Title: NDRG4 Protein NDRG4, Macaca mulatta

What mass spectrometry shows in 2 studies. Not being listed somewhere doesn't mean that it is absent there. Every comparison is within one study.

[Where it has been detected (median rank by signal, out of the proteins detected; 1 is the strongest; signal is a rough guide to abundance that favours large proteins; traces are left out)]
hypothalamus; rank 450 of 6100 (1 study)
hippocampus; rank 540 of 5800 (1 study)
superior temporal gyrus; rank 640 of 6000 (1 study)
adrenal gland; rank 700 of 7100 (1 study)
frontal pole; rank 660 of 6000 (1 study)
supramarginal gyrus; rank 750 of 6200 (1 study)
entorhinal cortex; rank 350 of 1300 (1 study)
heart; rank 610 of 3300 (1 study)
dorsolateral prefrontal cortex; rank 470 of 1100 (1 study)
primary visual cortex; rank 610 of 1200 (1 study)
lung; rank 2200 of 6200 (1 study)
pituitary gland; rank 3700 of 7200 (1 study)
spleen; rank 3600 of 6400 (1 study)